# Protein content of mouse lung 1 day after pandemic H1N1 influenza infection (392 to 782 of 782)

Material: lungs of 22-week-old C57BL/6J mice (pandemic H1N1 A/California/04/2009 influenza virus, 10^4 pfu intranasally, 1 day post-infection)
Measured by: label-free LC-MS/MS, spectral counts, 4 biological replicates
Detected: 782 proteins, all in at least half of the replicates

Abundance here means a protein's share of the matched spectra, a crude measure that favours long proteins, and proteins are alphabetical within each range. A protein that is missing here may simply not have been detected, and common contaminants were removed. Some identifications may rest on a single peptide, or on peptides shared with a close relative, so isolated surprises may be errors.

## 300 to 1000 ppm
gene	description
Ablim1	Actin-binding LIM protein 1
Acaa1a	3-ketoacyl-CoA thiolase A, peroxisomal
Acot7	Cytosolic acyl coenzyme A thioester hydrolase
Acox1	Peroxisomal acyl-coenzyme A oxidase 1
Actr1b/Actr1a	Beta-centractin
Adk	Adenosine kinase
Ak1	Adenylate kinase isoenzyme 1
Akap5	A-kinase anchor protein 5
Aldh1a7	Aldehyde dehydrogenase, cytosolic 1
Aldh4a1	Delta-1-pyrroline-5-carboxylate dehydrogenase, mitochondrial
Aldh7a1	Alpha-aminoadipic semialdehyde dehydrogenase
Aldh9a1	4-trimethylaminobutyraldehyde dehydrogenase
Anxa7	Annexin A7
Apoa2	Apolipoprotein A-II
Atp5pb	ATP synthase peripheral stalk subunit b, mitochondrial
Atp6v1b2	V-type proton ATPase subunit B, brain isoform
Bgn	Biglycan
Capn2	Calpain-2 catalytic subunit
Cast	Calpastatin
Cct6a	T-complex protein 1 subunit zeta
Cct8	T-complex protein 1 subunit theta
Cd93	Complement component C1q receptor
Cfh	Complement factor H
Cgn	Cingulin
Clic3	Chloride intracellular channel protein 3
Clu	Clusterin
Coro1b	Coronin-1B
Cox6a1	Cytochrome c oxidase subunit 6A1, mitochondrial
Cpne1	Copine-1
Cstb	Cystatin-B
Ctsb	Cathepsin B
Ctsd	Cathepsin D
Ctsh	Pro-cathepsin H
Ctsz	Cathepsin Z
Cyb5a	Cytochrome b5
Cyp2b10	Cytochrome P450 2B10
Cyp2b19	Cytochrome P450 2B19
Dhdh	Trans-1,2-dihydrobenzene-1,2-diol dehydrogenase
Dpep1	Dipeptidase 1
Dpysl3	Dihydropyrimidinase-related protein 3
Dync1h1	Cytoplasmic dynein 1 heavy chain 1
Eef1b	Elongation factor 1-beta
Efhd2	EF-hand domain-containing protein D2
Eif4a1	Eukaryotic initiation factor 4A-I
Enpep	Glutamyl aminopeptidase
Etfb	Electron transfer flavoprotein subunit beta
Fabp4	Fatty acid-binding protein, adipocyte
Fabp5	Fatty acid-binding protein 5
Fbln5	Fibulin-5
Fmo1	Flavin-containing monooxygenase 1
G6pdx	Glucose-6-phosphate 1-dehydrogenase X
Gda	Guanine deaminase
Gorasp2	Golgi reassembly-stacking protein 2
Gpx3	Glutathione peroxidase 3
Hagh	Hydroxyacylglutathione hydrolase, mitochondrial
Hbb-b2	Hemoglobin subunit beta-2
Hdhd2	Haloacid dehalogenase-like hydrolase domain-containing protein 2
Hmgb2	High mobility group protein B2
Hnrnpf	Heterogeneous nuclear ribonucleoprotein F
Hnrnph2	Heterogeneous nuclear ribonucleoprotein H2
Hsd17b11	Estradiol 17-beta-dehydrogenase 11
Hspa12b	Heat shock 70 kDa protein 12B
Ilk	Scaffold protein ILK
Inhca	Inhibitor of carbonic anhydrase
Itih1	Inter-alpha-trypsin inhibitor heavy chain H1
Kctd12	BTB/POZ domain-containing protein KCTD12
Lgals3	Galectin-3
Lrp1	Prolow-density lipoprotein receptor-related protein 1
Mapre1	Microtubule-associated protein RP/EB family member 1
Matr3	Matrin-3
Mccc2	Methylcrotonoyl-CoA carboxylase beta chain, mitochondrial
Mfap4	Microfibril-associated glycoprotein 4
Mvp	Major vault protein
Naxd	ATP-dependent (S)-NAD(P)H-hydrate dehydratase
Nedd8	Ubiquitin-like protein NEDD8
Nipsnap2	Protein NipSnap homolog 2
Nit1	Deaminated glutathione amidase
Nono	Non-POU domain-containing octamer-binding protein
Npm1	Nucleophosmin
Nsfl1c	NSFL1 cofactor p47
Pa2g4	Proliferation-associated protein 2G4
Pacsin2	Protein kinase C and casein kinase substrate in neurons protein 2
Parva	Alpha-parvin
Pcca	Propionyl-CoA carboxylase alpha chain, mitochondrial
Pdhb	Pyruvate dehydrogenase E1 component subunit beta, mitochondrial
Pdlim5	PDZ and LIM domain protein 5
Pdxk	Pyridoxal kinase
Pon1	Serum paraoxonase/arylesterase 1
Ppp1ca	Serine/threonine-protein phosphatase PP1-alpha catalytic subunit
Ppp2ca/Ppp2cb	Serine/threonine-protein phosphatase 2A catalytic subunit alpha isoform
Ppp2r1a	Serine/threonine-protein phosphatase 2A 65 kDa regulatory subunit A alpha isoform
Prdx3	Thioredoxin-dependent peroxide reductase, mitochondrial
Prkar2a	cAMP-dependent protein kinase type II-alpha regulatory subunit
Psma5	Proteasome subunit alpha type-5
Psmb6	Proteasome subunit beta type-6
Psme2	Proteasome activator complex subunit 2
Ptgis	Prostacyclin synthase
Pura	Transcriptional activator protein Pur-alpha
Rab11a	Ras-related protein Rab-11A
Rab1a	Ras-related protein Rab-1A
Rab35	Ras-related protein Rab-35
Rab5c	Ras-related protein Rab-5C
Rac1	Ras-related C3 botulinum toxin substrate 1
Rad23b	UV excision repair protein RAD23 homolog B
Rbmx/Rbmxl1	RNA-binding motif protein, X chromosome
Rpia	Ribose-5-phosphate isomerase
Rpl10a	Large ribosomal subunit protein uL1
Rpl12	Large ribosomal subunit protein uL11
Rpl29	Large ribosomal subunit protein eL29
Rpl35	Large ribosomal subunit protein uL29
Rplp0	Large ribosomal subunit protein uL10
Rplp2	Large ribosomal subunit protein P2
Rps19	Small ribosomal subunit protein eS19
Rps2	Small ribosomal subunit protein uS5
Rps24	Small ribosomal subunit protein eS24
Rps27a	Ubiquitin-ribosomal protein eS31 fusion protein
Rps3a	Small ribosomal subunit protein eS1
S100a8	Protein S100-A8
Sars1	Serine--tRNA ligase, cytoplasmic
Serpina3m	Serine protease inhibitor A3M
Serpinb1a/Serpinb1b/Serpinb1c	Leukocyte elastase inhibitor A
Sf1	Splicing factor 1
Sfpq	Splicing factor, proline- and glutamine-rich
Sh3bgrl3	SH3 domain-binding glutamic acid-rich-like protein 3
Sptb	Spectrin beta chain, erythrocytic
Ssr1	Translocon-associated protein subunit alpha
Sucla2	Succinate--CoA ligase [ADP-forming] subunit beta, mitochondrial
Suclg1	Succinate--CoA ligase [ADP/GDP-forming] subunit alpha, mitochondrial
Tardbp	TAR DNA-binding protein 43
Tgfb1i1	Transforming growth factor beta-1-induced transcript 1 protein
Tgm2	Protein-glutamine gamma-glutamyltransferase 2
Tmod3	Tropomodulin-3
Tmsb4x	Thymosin beta-4
Tra2b	Transformer-2 protein homolog beta
Tufm	Elongation factor Tu, mitochondrial
Txnrd1	Thioredoxin reductase 1, cytoplasmic
Ube2l3	Ubiquitin-conjugating enzyme E2 L3
Uqcrc2	Cytochrome b-c1 complex subunit 2, mitochondrial
Vdac1	Non-selective voltage-gated ion channel VDAC1
Vdac2	Non-selective voltage-gated ion channel VDAC2
Ywhah	14-3-3 protein eta

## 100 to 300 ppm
gene name	protein name
A1bg	Alpha-1B-glycoprotein
Abhd14b	Putative protein-lysine deacylase ABHD14B
Acad9	Complex I assembly factor ACAD9, mitochondrial
Acadm	Medium-chain specific acyl-CoA dehydrogenase, mitochondrial
Acads	Short-chain specific acyl-CoA dehydrogenase, mitochondrial
Acot1	Acyl-coenzyme A thioesterase 1
Acsf2	Medium-chain acyl-CoA ligase ACSF2, mitochondrial
Actn2	Alpha-actinin-2
Add1	Alpha-adducin
Add3	Gamma-adducin
Adh7	All-trans-retinol dehydrogenase [NAD(+)] ADH7
Adprh	ADP-ribosylhydrolase ARH1
Akap12	A-kinase anchor protein 12
Akr1b8	Aldose reductase-related protein 2
Alad	Delta-aminolevulinic acid dehydratase
Aldh16a1	Aldehyde dehydrogenase family 16 member A1
Aldh1l1	Cytosolic 10-formyltetrahydrofolate dehydrogenase
Alyref	THO complex subunit 4
Anp32a	Acidic leucine-rich nuclear phosphoprotein 32 family member A
Anxa11	Annexin A11
Ap1b1	AP-1 complex subunit beta-1
Ap2a2	AP-2 complex subunit alpha-2
Apip	Methylthioribulose-1-phosphate dehydratase
Apoe	Apolipoprotein E
Aprt	Adenine phosphoribosyltransferase
Arf4	ADP-ribosylation factor 4
Arhgap1	Rho GTPase-activating protein 1
Arhgdib	Rho GDP-dissociation inhibitor 2
Arpc1b	Actin-related protein 2/3 complex subunit 1B
Arpc3	Actin-related protein 2/3 complex subunit 3
Arrb1	Beta-arrestin-1
Atp2a2	Sarcoplasmic/endoplasmic reticulum calcium ATPase 2
Atp5f1c	ATP synthase F(1) complex subunit gamma, mitochondrial
Atp5f1d	ATP synthase F(1) complex subunit delta, mitochondrial
Atp5me	ATP synthase F(0) complex subunit e, mitochondrial
Atp5pd	ATP synthase peripheral stalk subunit d, mitochondrial
Banf1	Barrier-to-autointegration factor
Bcam	Basal cell adhesion molecule
Bcap31	B-cell receptor-associated protein 31
C1qbp	Complement component 1 Q subcomponent-binding protein, mitochondrial
C4b	Complement C4-B
Capg	Macrophage-capping protein
Capns1	Calpain small subunit 1
Capzb	F-actin-capping protein subunit beta
Cav2	Caveolin-2
Cbr1	Carbonyl reductase [NADPH] 1
Cbr3	Carbonyl reductase [NADPH] 3
Cct3	T-complex protein 1 subunit gamma
Cct4	T-complex protein 1 subunit delta
Cd47	Leukocyte surface antigen CD47
Cdv3	Protein CDV3
Cfb	Complement factor B
Cfi	Complement factor I
Col1a1	Collagen alpha-1(I) chain
Comt	Catechol O-methyltransferase
Copb2	Coatomer subunit beta'
Cpn2	Carboxypeptidase N subunit 2
Cryab	Alpha-crystallin B chain
Csrp2	Cysteine and glycine-rich protein 2
Ctnna1	Catenin alpha-1
Ctsc	Dipeptidyl peptidase 1
Cyc1	Cytochrome c1, heme protein, mitochondrial
Dars1	Aspartate--tRNA ligase, cytoplasmic
Dbi	Acyl-CoA-binding protein
Dbt	Lipoamide acyltransferase component of branched-chain alpha-keto acid dehydrogenase complex, mitochondrial
Dctn2	Dynactin subunit 2
Dcxr	L-xylulose reductase
Ddah2	Putative hydrolase DDAH2
Ddost	Dolichyl-diphosphooligosaccharide--protein glycosyltransferase 48 kDa subunit
Dnaja2	DnaJ homolog subfamily A member 2
Dnajc8	DnaJ homolog subfamily C member 8
Dync1li2	Cytoplasmic dynein 1 light intermediate chain 2
Dynll1	Dynein light chain 1, cytoplasmic
Eif3j1/Eif3j2	Eukaryotic translation initiation factor 3 subunit J-A
Eif5	Eukaryotic translation initiation factor 5
Eno3	Beta-enolase
Epb42	Protein 4.2
Epn2	Epsin-2
Eprs1	Bifunctional glutamate/proline--tRNA ligase
Erh	Enhancer of rudimentary homolog
Fah	Fumarylacetoacetase
Fbl	rRNA 2'-O-methyltransferase fibrillarin
Fermt2	Fermitin family homolog 2
Fetub	Fetuin-B
Fkbp4	Peptidyl-prolyl cis-trans isomerase FKBP4
Fth1	Ferritin heavy chain
Ftl1	Ferritin light chain 1
Fubp1	Far upstream element-binding protein 1
Gatd3	Glutamine amidotransferase-like class 1 domain-containing protein 3, mitochondrial
Gc	Vitamin D-binding protein
Gclc	Glutamate--cysteine ligase catalytic subunit
Glod4	Glyoxalase domain-containing protein 4
Gnai2	Guanine nucleotide-binding protein G(i) subunit alpha-2
Gnb1/Gnb2	Guanine nucleotide-binding protein G(I)/G(S)/G(T) subunit beta-1
Got1	Aspartate aminotransferase, cytoplasmic
Gss	Glutathione synthetase
Gstk1	Glutathione S-transferase kappa 1
H2-D1/H2-K1	H-2 class I histocompatibility antigen, D-K alpha chain
H2-Q10	H-2 class I histocompatibility antigen, Q10 alpha chain
H2ac21/H2ax	Histone H2A type 2-B
H3c2	Histone H3.2
Hdgf	Hepatoma-derived growth factor
Hibadh	3-hydroxyisobutyrate dehydrogenase, mitochondrial
Hist2h2aa1/H2ac20	Histone H2A type 2-A
Hk1	Hexokinase-1
Hmgn1	Non-histone chromosomal protein HMG-14
Hmgn2	Non-histone chromosomal protein HMG-17
Hnrnpl	Heterogeneous nuclear ribonucleoprotein L
Hnrnpul2	Heterogeneous nuclear ribonucleoprotein U-like protein 2
Hp1bp3	Heterochromatin protein 1-binding protein 3
Hras/Kras/Nras	GTPase HRas
Hrg	Histidine-rich glycoprotein
Hspa1a/Hspa1b/Hspa1l	Heat shock 70 kDa protein 1A
Hspa2	Heat shock-related 70 kDa protein 2
Hspg2	Basement membrane-specific heparan sulfate proteoglycan core protein
Hyou1	Hypoxia up-regulated protein 1
Iah1	Isoamyl acetate-hydrolyzing esterase 1 homolog
Ide	Insulin-degrading enzyme
Ighg1	Ig gamma-1 chain C region, membrane-bound form
Igkv12-41	Immunoglobulin kappa chain variable 12-41
Isg15	Ubiquitin-like protein ISG15
Kpnb1	Importin subunit beta-1
Lamp1	Lysosome-associated membrane glycoprotein 1
Lgals1	Galectin-1
Lims1	LIM and senescent cell antigen-like-containing domain protein 1
Lrpap1	Alpha-2-macroglobulin receptor-associated protein
Lrrc59	Leucine-rich repeat-containing protein 59
Lsp1	Lymphocyte-specific protein 1
Ltf	Lactotransferrin
Maoa	Amine oxidase [flavin-containing] A
Mapt	Microtubule-associated protein tau
Mat2b	Methionine adenosyltransferase 2 subunit beta
Mgst1	Microsomal glutathione S-transferase 1
Mif	Macrophage migration inhibitory factor
Mtco2	Cytochrome c oxidase subunit 2
Mtpn	Myotrophin
Myl9	Myosin regulatory light polypeptide 9
Mylk	Myosin light chain kinase, smooth muscle
Myo1b	Unconventional myosin-Ib
Myof	Myoferlin
Naga	Alpha-N-acetylgalactosaminidase
Ndrg2	Protein NDRG2
Ndufa4	Cytochrome c oxidase subunit NDUFA4
Ndufs1	NADH-ubiquinone oxidoreductase 75 kDa subunit, mitochondrial
Nme1	Nucleoside diphosphate kinase A
Nrp1	Neuropilin-1
Nt5c	5'(3')-deoxyribonucleotidase, cytosolic type
Nudc	Nuclear migration protein nudC
Ogn	Mimecan
Ola1	Obg-like ATPase 1
P01631	Ig kappa chain V-II region 26-10
P01654	Ig kappa chain V-III region PC 2880/PC 1229
P03987	Ig gamma-3 chain C region
Paics	Bifunctional phosphoribosylaminoimidazole carboxylase/phosphoribosylaminoimidazole succinocarboxamide synthetase
Pdha1	Pyruvate dehydrogenase E1 component subunit alpha, somatic form, mitochondrial
Pgls	6-phosphogluconolactonase
Pgm5	Phosphoglucomutase-like protein 5
Pgp	Glycerol-3-phosphate phosphatase
Phb2	Prohibitin-2
Picalm	Phosphatidylinositol-binding clathrin assembly protein
Plin3	Perilipin-3
Pon3	Serum paraoxonase/lactonase 3
Ppa1	Inorganic pyrophosphatase
Ppa2	Inorganic pyrophosphatase 2, mitochondrial
Ppm1f	Protein phosphatase 1F
Ppp1cb	Serine/threonine-protein phosphatase PP1-beta catalytic subunit
Ppp1r7	Protein phosphatase 1 regulatory subunit 7
Ppp2r2a/Ppp2r2b/Ppp2r2d	Serine/threonine-protein phosphatase 2A 55 kDa regulatory subunit B alpha isoform
Prelp	Prolargin
Prep	Prolyl endopeptidase
Prpf8	Pre-mRNA-processing-splicing factor 8
Psma6	Proteasome subunit alpha type-6
Psmb2	Proteasome subunit beta type-2
Psmb5	Proteasome subunit beta type-5
Psmd1	26S proteasome non-ATPase regulatory subunit 1
Psmd11	26S proteasome non-ATPase regulatory subunit 11
Psmd12	26S proteasome non-ATPase regulatory subunit 12
Psmd13	26S proteasome non-ATPase regulatory subunit 13
Ptges3	Prostaglandin E synthase 3
Ptgs1	Prostaglandin G/H synthase 1
Rab14	Ras-related protein Rab-14
Rab21	Ras-related protein Rab-21
Rbbp4	Histone-binding protein RBBP4
Rbp1	Retinol-binding protein 1
Rpl11	Large ribosomal subunit protein uL5
Rpl17	Large ribosomal subunit protein uL22
Rpl18a	Large ribosomal subunit protein eL20
Rpl19	Large ribosomal subunit protein eL19
Rpl21	Large ribosomal subunit protein eL21
Rpl22	Large ribosomal subunit protein eL22
Rpl23a	Large ribosomal subunit protein uL23
Rpl24	Large ribosomal subunit protein eL24
Rpl27	Large ribosomal subunit protein eL27
Rpl27a	Large ribosomal subunit protein uL15
Rpl28	Large ribosomal subunit protein eL28
Rpl32	Large ribosomal subunit protein eL32
Rpl38	Large ribosomal subunit protein eL38
Rplp1	Large ribosomal subunit protein P1
Rpn2	Dolichyl-diphosphooligosaccharide--protein glycosyltransferase subunit 2
Rps14	Small ribosomal subunit protein uS11
Rps16	Small ribosomal subunit protein uS9
Rps20	Small ribosomal subunit protein uS10
Rps23	Small ribosomal subunit protein uS12
Rps4x	Small ribosomal subunit protein eS4
Rps6	Small ribosomal subunit protein eS6
Rps7	Small ribosomal subunit protein eS7
Rrbp1	Ribosome-binding protein 1
Rtn4	Reticulon-4
RTRAF	RNA transcription, translation and transport factor protein
S100a10	Protein S100-A10
Sacm1l	Phosphatidylinositol-3-phosphatase SAC1
Scpep1	Retinoid-inducible serine carboxypeptidase
Sec23a	Protein transport protein Sec23A
Septin4	Septin-4
Septin8	Septin-8
Serping1	Plasma protease C1 inhibitor
Serpinh1	Serpin H1
Sh3bgrl	Adapter Sh3bgrl
Slc25a4/Slc25a5	ADP/ATP translocase 1
Slc25a5	ADP/ATP translocase 2
Snrpe	Small nuclear ribonucleoprotein E
Spr	Sepiapterin reductase
Sqor	Sulfide:quinone oxidoreductase, mitochondrial
Sri	Sorcin
Srsf1	Serine/arginine-rich splicing factor 1
Srsf2	Serine/arginine-rich splicing factor 2
Srsf7	Serine/arginine-rich splicing factor 7
Suclg2	Succinate--CoA ligase [GDP-forming] subunit beta, mitochondrial
Terb1	Telomere repeats-binding bouquet formation protein 1
Thbs1	Thrombospondin-1
Tmod1	Tropomodulin-1
Tnks1bp1	182 kDa tankyrase-1-binding protein
Tns3	Tensin-3
Tom1l2	TOM1-like protein 2
Tpd52l2	Tumor protein D54
Tpp1	Tripeptidyl-peptidase 1
Tpr	Nucleoprotein TPR
Tsn	Translin
Tuba1b/Tuba1c	Tubulin alpha-1B chain
Tubb1	Tubulin beta-1 chain
U2af2	Splicing factor U2AF 65 kDa subunit
Ube2n	Ubiquitin-conjugating enzyme E2 N
Uggt1	UDP-glucose:glycoprotein glucosyltransferase 1
Ugt1a1/Ugt1a2/Ugt1a6/…	UDP-glucuronosyltransferase 1A1
Uqcrc1	Cytochrome b-c1 complex subunit 1, mitochondrial
Vapa	Vesicle-associated membrane protein-associated protein A
Vars1	Valine--tRNA ligase
Vdac3	Non-selective voltage-gated ion channel VDAC3
Vtn	Vitronectin
Ybx1	Y-box-binding protein 1